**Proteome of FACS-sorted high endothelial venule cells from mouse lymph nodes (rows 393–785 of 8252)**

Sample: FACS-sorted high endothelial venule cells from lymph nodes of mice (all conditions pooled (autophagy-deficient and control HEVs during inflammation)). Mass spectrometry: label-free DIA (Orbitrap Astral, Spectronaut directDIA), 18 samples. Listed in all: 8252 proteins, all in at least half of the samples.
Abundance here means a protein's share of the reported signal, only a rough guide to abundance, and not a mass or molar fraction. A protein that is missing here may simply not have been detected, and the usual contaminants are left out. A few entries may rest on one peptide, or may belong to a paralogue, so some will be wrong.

Gene	Protein	Amount (ppm)	Found in
Cotl1	Coactosin-like protein	320	18/18
Cap1	Adenylyl cyclase-associated protein 1	320	18/18
Abracl	Costars family protein ABRACL	320	18/18
Septin2	Septin-2	320	18/18
Rps27	Small ribosomal subunit protein eS27	320	18/18
Wdr1	WD repeat-containing protein 1	320	18/18
Iqgap1	Ras GTPase-activating-like protein IQGAP1	320	18/18
Cltb	Clathrin light chain B	310	18/18
Rpl23	Large ribosomal subunit protein uL14	310	18/18
Plpp3	Phospholipid phosphatase 3	310	18/18
Hint1	Adenosine 5'-monophosphoramidase HINT1	310	18/18
H2-Q4	Histocompatibility 2, Q region locus 4	310	18/18
Arpc5	Actin-related protein 2/3 complex subunit 5	310	18/18
Psma7	Proteasome subunit alpha type-7	310	18/18
Psma1	Proteasome subunit alpha type-1	300	18/18
Lamc1	Laminin subunit gamma-1	300	18/18
Ssr4	Translocon-associated protein subunit delta	300	18/18
Prdx5	Peroxiredoxin-5, mitochondrial	300	18/18
Map4	Microtubule-associated protein 4	300	18/18
Hnrnpul2	Heterogeneous nuclear ribonucleoprotein U-like protein 2	300	18/18
Ap2m1	AP-2 complex subunit mu	300	18/18
Hdgf	Hepatoma-derived growth factor	300	18/18
Capn2	Calpain-2 catalytic subunit	300	18/18
Ralb	Ras-related protein Ral-B	300	18/18
Rps21	Small ribosomal subunit protein eS21	300	18/18
Arpc4	Actin-related protein 2/3 complex subunit 4	300	18/18
Rab2a	Ras-related protein Rab-2A	300	18/18
Adipoq	Adiponectin	300	18/18
Atp5pf	ATP synthase peripheral stalk subunit F6, mitochondrial	290	18/18
Rtn4	Reticulon-4	290	18/18
Rab6a	Ras-related protein Rab-6A	290	18/18
Snrpb	Small nuclear ribonucleoprotein-associated protein B	290	18/18
Rpl28	Large ribosomal subunit protein eL28	290	18/18
Cr1l	Complement component receptor 1-like protein	290	18/18
Tf	Serotransferrin	290	18/18
Dysf	Dysferlin	290	18/18
Tmed9	Transmembrane emp24 domain-containing protein 9	290	18/18
Coro1a	Coronin-1A	290	18/18
Ckap4	Cytoskeleton-associated protein 4	290	18/18
Fkbp2	Peptidyl-prolyl cis-trans isomerase FKBP2	290	18/18
Ube2v1	Ubiquitin-conjugating enzyme E2 variant 1	280	18/18
Gng12	Guanine nucleotide-binding protein G(I)/G(S)/G(O) subunit gamma-12	280	18/18
Bst2	Bone marrow stromal antigen 2	280	18/18
Atp5f1c	ATP synthase F(1) complex subunit gamma, mitochondrial	280	18/18
Prkcsh	Glucosidase 2 subunit beta	280	18/18
Snrpd3	Small nuclear ribonucleoprotein Sm D3	280	18/18
Cbx1	Chromobox protein homolog 1	280	18/18
Tra2b	Transformer-2 protein homolog beta	280	18/18
Tm9sf2	Transmembrane 9 superfamily member 2	280	18/18
Lnpk	Endoplasmic reticulum junction formation protein lunapark	280	18/18
Uqcrc2	Cytochrome b-c1 complex subunit 2, mitochondrial	280	18/18
Uqcrfs1	Cytochrome b-c1 complex subunit Rieske, mitochondrial	280	18/18
Akr1b1	Aldo-keto reductase family 1 member B1	280	18/18
Srsf4	Serine/arginine-rich splicing factor 4	280	18/18
Rpl31	Large ribosomal subunit protein eL31	280	18/18
Rpl35a	Large ribosomal subunit protein eL33	280	18/18
Hadh	Hydroxyacyl-coenzyme A dehydrogenase, mitochondrial	280	18/18
Alyref	THO complex subunit 4	280	18/18
Rab1b	Ras-related protein Rab-1B	270	18/18
St13	Hsc70-interacting protein	270	18/18
Stx12	Syntaxin-12	270	18/18
Icam1	Intercellular adhesion molecule 1	270	18/18
Lgals9	Galectin-9	270	18/18
Tmed2	Transmembrane emp24 domain-containing protein 2	270	18/18
Stom	Stomatin	270	18/18
Anp32b	Acidic leucine-rich nuclear phosphoprotein 32 family member B	270	18/18
Sf3b2	Splicing factor 3B subunit 2	270	18/18
Picalm	Phosphatidylinositol-binding clathrin assembly protein	270	18/18
Eng	Endoglin	270	18/18
Ogdh	2-oxoglutarate dehydrogenase complex component E1	270	18/18
Cnpy2	Protein canopy homolog 2	270	18/18
Psmb2	Proteasome subunit beta type-2	270	18/18
Psma5	Proteasome subunit alpha type-5	270	18/18
Set	Protein SET	270	18/18
Cyc1	Cytochrome c1, heme protein, mitochondrial	270	18/18
Jup	Junction plakoglobin	270	18/18
Ndufv2	NADH dehydrogenase [ubiquinone] flavoprotein 2, mitochondrial	270	18/18
Hk1	Hexokinase-1	270	18/18
Rack1	Small ribosomal subunit protein RACK1	270	18/18
Hsd17b11	Estradiol 17-beta-dehydrogenase 11	260	18/18
Lta4h	Leukotriene A-4 hydrolase	260	18/18
Bcam	Basal cell adhesion molecule	260	18/18
Prdx4	Peroxiredoxin-4	260	18/18
Ctnnb1	Catenin beta-1	260	18/18
Cmpk2	UMP-CMP kinase 2, mitochondrial	260	18/18
Erp44	Endoplasmic reticulum resident protein 44	260	18/18
Atp5pb	ATP synthase peripheral stalk subunit b, mitochondrial	260	18/18
Rpl36a	Large ribosomal subunit protein eL42	260	18/18
Tjp1	Tight junction protein 1	260	18/18
Pck2	Phosphoenolpyruvate carboxykinase [GTP], mitochondrial	260	18/18
Mydgf	Myeloid-derived growth factor	260	18/18
Psmg2	Proteasome assembly chaperone 2	260	18/18
M6pr	Cation-dependent mannose-6-phosphate receptor	260	18/18
Rps10	Small ribosomal subunit protein eS10	260	18/18
Dync1h1	Cytoplasmic dynein 1 heavy chain 1	260	18/18
Idh1	Isocitrate dehydrogenase [NADP] cytoplasmic	260	18/18
Rrbp1	Ribosome-binding protein 1	260	18/18
Fau	Ubiquitin-like FUBI-ribosomal protein eS30 fusion protein	260	18/18
Dek	Protein DEK	260	18/18
Rpl5	Large ribosomal subunit protein uL18	260	18/18
Khdrbs1	KH domain-containing, RNA-binding, signal transduction-associated protein 1	260	18/18
Nid1	Nidogen-1	250	18/18
Txndc12	Thioredoxin domain-containing protein 12	250	18/18
Rsu1	Ras suppressor protein 1	250	18/18
Bcap31	B-cell receptor-associated protein 31	250	18/18
F11r	Junctional adhesion molecule A	250	18/18
Rpl10	Large ribosomal subunit protein uL16	250	18/18
Rps24	Small ribosomal subunit protein eS24	250	18/18
Manf	Mesencephalic astrocyte-derived neurotrophic factor	250	18/18
Tmod3	Tropomodulin-3	250	18/18
Itga1	Integrin alpha-1	250	18/18
Elavl1	ELAV-like protein 1	250	18/18
Eef1g	Elongation factor 1-gamma	250	18/18
Dlst	Dihydrolipoyllysine-residue succinyltransferase component of 2-oxoglutarate dehydrogenase complex, mitochondrial	250	18/18
Idh3a	Isocitrate dehydrogenase [NAD] subunit alpha, mitochondrial	250	18/18
Abcg2	Broad substrate specificity ATP-binding cassette transporter ABCG2	250	18/18
Csrp1	Cysteine and glycine-rich protein 1	250	18/18
Sting1	Stimulator of interferon genes protein	240	18/18
Cycs	Cytochrome c, somatic	240	18/18
Gng5	Guanine nucleotide-binding protein G(I)/G(S)/G(O) subunit gamma-5	240	18/18
Ddt	D-dopachrome decarboxylase	240	18/18
Cmpk1	UMP-CMP kinase	240	18/18
Tmed10	Transmembrane emp24 domain-containing protein 10	240	18/18
Stip1	Stress-induced-phosphoprotein 1	240	18/18
Hpcal1	Hippocalcin-like protein 1	240	18/18
Rpl34	Large ribosomal subunit protein eL34	240	18/18
Ndufs8	NADH dehydrogenase [ubiquinone] iron-sulfur protein 8, mitochondrial	240	18/18
Sod2	Superoxide dismutase [Mn], mitochondrial	240	18/18
S100a6	Protein S100-A6	240	18/18
Isg15	Ubiquitin-like protein ISG15	240	18/18
Tap2	Antigen peptide transporter 2	240	18/18
Atp5f1e	ATP synthase F(1) complex subunit epsilon, mitochondrial	230	18/18
Pabpc1	Polyadenylate-binding protein 1	230	18/18
Rpl21	Large ribosomal subunit protein eL21	230	18/18
Fscn1	Fascin	230	18/18
Ces2g	Carboxylic ester hydrolase	230	18/18
Snu13	NHP2-like protein 1	230	18/18
Snrpf	Small nuclear ribonucleoprotein F	230	18/18
Pafah1b2	Platelet-activating factor acetylhydrolase IB subunit alpha2	230	18/18
Rps15	Small ribosomal subunit protein uS19	230	18/18
Hnrnph2	Heterogeneous nuclear ribonucleoprotein H2	230	18/18
Sdha	Succinate dehydrogenase [ubiquinone] flavoprotein subunit, mitochondrial	230	18/18
Ak3	GTP:AMP phosphotransferase AK3, mitochondrial	230	18/18
Kpnb1	Importin subunit beta-1	230	18/18
Cct2	T-complex protein 1 subunit beta	230	18/18
Snrnp70	U1 small nuclear ribonucleoprotein 70 kDa	230	18/18
Dhx9	ATP-dependent RNA helicase A	230	18/18
Esyt1	Extended synaptotagmin-1	230	18/18
Myh1	Myosin-1	230	17/18
Sp100	Nuclear autoantigen Sp-100	230	18/18
Fh	Fumarate hydratase, mitochondrial	230	18/18
Tmed5	Transmembrane emp24 domain-containing protein 5	230	18/18
Rpl19	Large ribosomal subunit protein eL19	230	18/18
Stat1	Signal transducer and activator of transcription 1	230	18/18
Capns1	Calpain small subunit 1	230	18/18
Ak2	Adenylate kinase 2, mitochondrial	230	18/18
Sntb2	Beta-2-syntrophin	230	18/18
Akr1a1	Aldo-keto reductase family 1 member A1	220	18/18
Kank3	KN motif and ankyrin repeat domain-containing protein 3	220	18/18
Cdh13	Cadherin-13	220	18/18
Itih4	Inter alpha-trypsin inhibitor, heavy chain 4	220	18/18
Bsg	Basigin	220	18/18
Rab14	Ras-related protein Rab-14	220	18/18
U2af1	Splicing factor U2AF 35 kDa subunit	220	18/18
Lman1	Protein ERGIC-53	220	18/18
Tmem123	Porimin	220	18/18
Shank3	SH3 and multiple ankyrin repeat domains protein 3	220	18/18
Fubp1	Far upstream element-binding protein 1	220	18/18
Serpinb6	Serpin B6	220	18/18
Cct3	T-complex protein 1 subunit gamma	220	18/18
Lman2	Vesicular integral-membrane protein VIP36	220	18/18
Ap2a1	AP-2 complex subunit alpha-1	220	18/18
Tpp1	Tripeptidyl-peptidase 1	220	18/18
Tm9sf3	Transmembrane 9 superfamily member 3	220	18/18
Mecp2	Methyl-CpG-binding protein 2	220	18/18
Rbm39	RNA-binding protein 39	220	18/18
Hdgfl2	Hepatoma-derived growth factor-related protein 2	220	18/18
Scarb1	Scavenger receptor class B member 1	220	18/18
Pgm2	Phosphopentomutase	220	18/18
Sfxn3	Sideroflexin-3	220	18/18
Coro1c	Coronin-1C	220	18/18
Ephx1	Epoxide hydrolase 1	220	18/18
Rpl18a	Large ribosomal subunit protein eL20	220	18/18
Gstp1	Glutathione S-transferase P 1	220	18/18
Rpl29	Large ribosomal subunit protein eL29	220	18/18
Rac2	Ras-related C3 botulinum toxin substrate 2	220	18/18
Rbbp7	Histone-binding protein RBBP7	220	18/18
Ctsz	Cathepsin Z	220	18/18
Khsrp	Far upstream element-binding protein 2	220	18/18
Fmo1	Flavin-containing monooxygenase 1	220	18/18
Rps23	Small ribosomal subunit protein uS12	220	18/18
Nedd8	Ubiquitin-like protein NEDD8	220	18/18
Sdhb	Succinate dehydrogenase [ubiquinone] iron-sulfur subunit, mitochondrial	220	18/18
Idh2	Isocitrate dehydrogenase [NADP], mitochondrial	220	18/18
U2af2	Splicing factor U2AF 65 kDa subunit	210	18/18
Nucb1	Nucleobindin-1	210	18/18
Serpinb1a	Leukocyte elastase inhibitor A	210	18/18
Gda	Guanine deaminase	210	18/18
Ndrg1	Protein NDRG1	210	18/18
Mocs3	Adenylyltransferase and sulfurtransferase MOCS3	210	18/18
Ctnnd1	Catenin delta-1	210	18/18
Cct8	T-complex protein 1 subunit theta	210	18/18
C4b	Complement C4-B	210	18/18
Efhd2	EF-hand domain-containing protein D2	210	18/18
Pea15	Astrocytic phosphoprotein PEA-15	210	18/18
Rbm8a	RNA-binding protein 8A	210	18/18
Raly	RNA-binding protein Raly	210	18/18
Ndufa10	NADH dehydrogenase [ubiquinone] 1 alpha subcomplex subunit 10, mitochondrial	210	18/18
Cox7c	Cytochrome c oxidase subunit 7C, mitochondrial	210	18/18
Ssr1	Translocon-associated protein subunit alpha	210	18/18
Anxa7	Annexin A7	210	18/18
Mapk3	Mitogen-activated protein kinase 3	200	18/18
Tuba8	Tubulin alpha-8 chain	200	18/18
Sumo2	Small ubiquitin-related modifier 2	200	18/18
Gpi	Glucose-6-phosphate isomerase	200	18/18
Egfr	Epidermal growth factor receptor	200	18/18
Erap1	Endoplasmic reticulum aminopeptidase 1	200	18/18
Snrpe	Small nuclear ribonucleoprotein E	200	18/18
C1qbp	Complement component 1 Q subcomponent-binding protein, mitochondrial	200	18/18
Sec22b	Vesicle-trafficking protein SEC22b	200	18/18
Serpinb9	Leukocyte elastase inhibitor	200	18/18
Ndufs1	NADH-ubiquinone oxidoreductase 75 kDa subunit, mitochondrial	200	18/18
Glo1	Lactoylglutathione lyase	200	18/18
Iigp1	Interferon-inducible GTPase 1	200	18/18
Ywhag	14-3-3 protein gamma	200	18/18
Sh3bgrl	Adapter Sh3bgrl	200	18/18
Ap2b1	AP-2 complex subunit beta	200	18/18
Fasn	Fatty acid synthase	200	18/18
Tpm1	Tropomyosin alpha-1 chain	200	18/18
Hcfc1	Host cell factor 1	200	18/18
Uqcrb	Cytochrome b-c1 complex subunit 7	200	18/18
Uqcrh	Cytochrome b-c1 complex subunit 6, mitochondrial	190	18/18
Psmb10	Proteasome subunit beta type-10	190	18/18
Dad1	Dolichyl-diphosphooligosaccharide--protein glycosyltransferase subunit DAD1	190	18/18
Cyfip1	Cytoplasmic FMR1-interacting protein 1	190	18/18
Rpn2	Dolichyl-diphosphooligosaccharide--protein glycosyltransferase subunit 2	190	18/18
Marcks	Myristoylated alanine-rich C-kinase substrate	190	18/18
Pdlim5	PDZ and LIM domain protein 5	190	18/18
Serpinf1	Pigment epithelium-derived factor	190	18/18
Cept1	Choline/ethanolaminephosphotransferase 1	190	18/18
Gsr	Glutathione reductase, mitochondrial	190	18/18
Dctn2	Dynactin subunit 2	190	18/18
Blvrb	Flavin reductase (NADPH)	190	18/18
Gsn	Gelsolin	190	18/18
Srsf10	Serine/arginine-rich splicing factor 10	190	18/18
Tpt1	Translationally-controlled tumor protein	190	18/18
Ewsr1	RNA-binding protein EWS	190	18/18
Actn1	Alpha-actinin-1	190	18/18
Septin11	Septin-11	190	18/18
Cdipt	CDP-diacylglycerol--inositol 3-phosphatidyltransferase	190	18/18
Ppp2ca	Serine/threonine-protein phosphatase 2A catalytic subunit alpha isoform	190	18/18
Pgd	6-phosphogluconate dehydrogenase, decarboxylating	190	18/18
Naca	Nascent polypeptide-associated complex subunit alpha, muscle-specific form	190	18/18
Fth1	Ferritin heavy chain	190	18/18
Snrpa	U1 small nuclear ribonucleoprotein A	190	18/18
Echs1	Enoyl-CoA hydratase, mitochondrial	190	18/18
Napa	Alpha-soluble NSF attachment protein	190	18/18
Arpc2	Actin-related protein 2/3 complex subunit 2	190	18/18
Uqcrq	Cytochrome b-c1 complex subunit 8	190	18/18
Pdhb	Pyruvate dehydrogenase E1 component subunit beta, mitochondrial	190	18/18
Sec61g	Protein transport protein Sec61 subunit gamma	190	18/18
Hspa4	Heat shock 70 kDa protein 4	190	18/18
Irgm1	Immunity-related GTPase family M protein 1	190	18/18
Rad23b	UV excision repair protein RAD23 homolog B	190	18/18
Sap18	Histone deacetylase complex subunit SAP18	190	18/18
Skp1	S-phase kinase-associated protein 1	190	18/18
Parp4	Protein mono-ADP-ribosyltransferase PARP4	190	18/18
Cdkn2aip	CDKN2A-interacting protein	190	18/18
Tmem43	Transmembrane protein 43	190	18/18
Psma2	Proteasome subunit alpha type-2	190	18/18
Cttn	Src substrate cortactin	190	18/18
Immt	MICOS complex subunit Mic60	180	18/18
Rtn3	Reticulon-3	180	18/18
Erlin2	Erlin-2	180	18/18
Serpina3f	Serine protease inhibitor A3F	180	18/18
Acadm	Medium-chain specific acyl-CoA dehydrogenase, mitochondrial	180	18/18
Spr	Sepiapterin reductase	180	18/18
Slfn5	Schlafen family member 5	180	18/18
Ddx17	Probable ATP-dependent RNA helicase DDX17	180	18/18
Vdac3	Non-selective voltage-gated ion channel VDAC3	180	18/18
Decr1	2,4-dienoyl-CoA reductase [(3E)-enoyl-CoA-producing], mitochondrial	180	18/18
Rap1a	Ras-related protein Rap-1A	180	18/18
Arhgef7	Rho guanine nucleotide exchange factor 7	180	18/18
Igfbp7	Insulin-like growth factor-binding protein 7	180	18/18
Sult1a1	Sulfotransferase 1A1	180	18/18
Ndufs3	NADH dehydrogenase [ubiquinone] iron-sulfur protein 3, mitochondrial	180	18/18
Gnas	Guanine nucleotide-binding protein G(s) subunit alpha isoforms XLas	180	18/18
Api5	Apoptosis inhibitor 5	180	18/18
Ostf1	Osteoclast-stimulating factor 1	180	18/18
Atp2a2	Sarcoplasmic/endoplasmic reticulum calcium ATPase 2	180	18/18
Lamb2	Laminin subunit beta-2	180	18/18
S100a11	Protein S100-A11	180	18/18
Gvin1	Interferon-induced very large GTPase 1	170	18/18
Pgrmc2	Membrane-associated progesterone receptor component 2	170	18/18
Afdn	Afadin	170	18/18
Scp2	Sterol carrier protein 2	170	18/18
Fermt2	Fermitin family homolog 2	170	18/18
Gatd3	Glutamine amidotransferase-like class 1 domain-containing protein 3, mitochondrial	170	18/18
Numa1	Nuclear mitotic apparatus protein 1	170	18/18
Jam3	Junctional adhesion molecule C	170	18/18
Ptbp3	Polypyrimidine tract-binding protein 3	170	18/18
Septin9	Septin-9	170	18/18
Rps17	Small ribosomal subunit protein eS17	170	18/18
Pcna	Proliferating cell nuclear antigen	170	18/18
Cyp4b1	Cytochrome P450 4B1	170	18/18
Igtp	Immunity-related GTPase family M protein 3	170	18/18
Uggt1	UDP-glucose:glycoprotein glucosyltransferase 1	170	18/18
Tns1	Tensin-1	170	18/18
Gbp2	Guanylate-binding protein 2	170	18/18
Hk2	Hexokinase-2	170	18/18
Mcam	Cell surface glycoprotein MUC18	170	18/18
Pfkp	ATP-dependent 6-phosphofructokinase, platelet type	170	18/18
Stt3a	Dolichyl-diphosphooligosaccharide--protein glycosyltransferase subunit STT3A	170	18/18
Tor1aip1	Torsin-1A-interacting protein 1	170	18/18
Gna11	Guanine nucleotide-binding protein subunit alpha-11	170	18/18
Snrpd1	Small nuclear ribonucleoprotein Sm D1	170	18/18
Ddx21	Nucleolar RNA helicase 2	170	18/18
Cyp2d22	Cytochrome P450	170	18/18
Pura	Transcriptional activator protein Pur-alpha	170	18/18
Rras	Ras-related protein R-Ras	170	18/18
Psmb1	Proteasome subunit beta type-1	170	18/18
Dlat	Dihydrolipoyllysine-residue acetyltransferase component of pyruvate dehydrogenase complex, mitochondrial	170	18/18
Ftl1	Ferritin light chain 1	170	18/18
Ckb	Creatine kinase B-type	170	18/18
Gbp9	Guanylate-binding protein 9	160	18/18
Ndufb10	NADH dehydrogenase [ubiquinone] 1 beta subcomplex subunit 10	160	18/18
Atp1b3	Sodium/potassium-transporting ATPase subunit beta-3	160	18/18
Rpl9	Large ribosomal subunit protein uL6	160	18/18
Pramel7	Preferentially expressed antigen in melanoma-like protein 7	160	18/18
Pml	Protein PML	160	18/18
Trim28	Transcription intermediary factor 1-beta	160	18/18
Ssb	Lupus La protein homolog	160	18/18
Hsd17b10	3-hydroxyacyl-CoA dehydrogenase type-2	160	18/18
Mybbp1a	Myb-binding protein 1A	160	18/18
Pxn	Paxillin	160	18/18
Mtatp8	ATP synthase F(0) complex subunit 8	160	18/18
Dnaja1	DnaJ homolog subfamily A member 1	160	18/18
Myo1b	Unconventional myosin-Ib	160	18/18
Afg2a	ATPase family gene 2 protein homolog A	160	18/18
Cand1	Cullin-associated NEDD8-dissociated protein 1	160	18/18
Aifm1	Apoptosis-inducing factor 1, mitochondrial	160	18/18
Itih3	Inter-alpha-trypsin inhibitor heavy chain H3	160	18/18
Ahcy	Adenosylhomocysteinase	160	18/18
Psma4	Proteasome subunit alpha type-4	160	18/18
S100a13	Protein S100-A13	160	18/18
Psmb8	Proteasome subunit beta type-8	160	18/18
Cdh5	Cadherin-5	160	18/18
Ndufa9	NADH dehydrogenase [ubiquinone] 1 alpha subcomplex subunit 9, mitochondrial	160	18/18
Anxa11	Annexin A11	160	18/18
Uqcr11	Cytochrome b-c1 complex subunit 10	160	18/18
Psmb7	Proteasome subunit beta type-7	160	18/18
Glod4	Glyoxalase domain-containing protein 4	160	18/18
Dnajb11	DnaJ homolog subfamily B member 11	160	18/18
Psma6	Proteasome subunit alpha type-6	160	18/18
Actr1a	Alpha-centractin	160	18/18
Tial1	Nucleolysin TIAR	160	18/18
Rcc1	Regulator of chromosome condensation	150	18/18
Serbp1	SERPINE1 mRNA-binding protein 1	150	18/18
Snx3	Sorting nexin-3	150	18/18
Nsf	Vesicle-fusing ATPase	150	18/18
Acly	ATP-citrate synthase	150	18/18
Sec61b	Protein transport protein Sec61 subunit beta	150	18/18
Cyb5b	Cytochrome b5 type B	150	18/18
Copa	Coatomer subunit alpha	150	18/18
Mapre1	Microtubule-associated protein RP/EB family member 1	150	18/18
Aldh1b1	Aldehyde dehydrogenase X, mitochondrial	150	18/18
Cds2	Phosphatidate cytidylyltransferase 2	150	18/18
Rab18	Ras-related protein Rab-18	150	18/18
Capg	Macrophage-capping protein	150	18/18
Tubb2a	Tubulin beta-2A chain	150	18/18
Anp32e	Acidic leucine-rich nuclear phosphoprotein 32 family member E	150	18/18
Ppid	Peptidyl-prolyl cis-trans isomerase D	150	18/18
Ube2z	Ubiquitin-conjugating enzyme E2 Z	150	18/18
Rhog	Rho-related GTP-binding protein RhoG	150	18/18
Rpl32	Large ribosomal subunit protein eL32	150	18/18
Grpel1	GrpE protein homolog 1, mitochondrial	150	18/18
Abcb1a	ATP-dependent translocase ABCB1	150	18/18
Ppp1ca	Serine/threonine-protein phosphatase PP1-alpha catalytic subunit	150	18/18
Suclg1	Succinate--CoA ligase [ADP/GDP-forming] subunit alpha, mitochondrial	150	18/18
Hdac1	Histone deacetylase 1	150	18/18
Lsm3	U6 snRNA-associated Sm-like protein LSm3	150	18/18
Acot9	Acyl-coenzyme A thioesterase 9, mitochondrial	150	18/18
Arsa	Arylsulfatase A	150	18/18
Sucla2	Succinate--CoA ligase [ADP-forming] subunit beta, mitochondrial	150	18/18
Cd93	Complement component C1q receptor	150	18/18
Endod1	Endonuclease domain-containing 1 protein	150	18/18
Susd2	Sushi domain-containing protein 2	150	18/18
Gpd2	Glycerol-3-phosphate dehydrogenase, mitochondrial	150	18/18
Eftud2	116 kDa U5 small nuclear ribonucleoprotein component	150	18/18
Ddah2	Putative hydrolase DDAH2	150	18/18
G3bp1	Ras GTPase-activating protein-binding protein 1	150	18/18
Vapa	Vesicle-associated membrane protein-associated protein A	150	18/18
Mvp	Major vault protein	150	18/18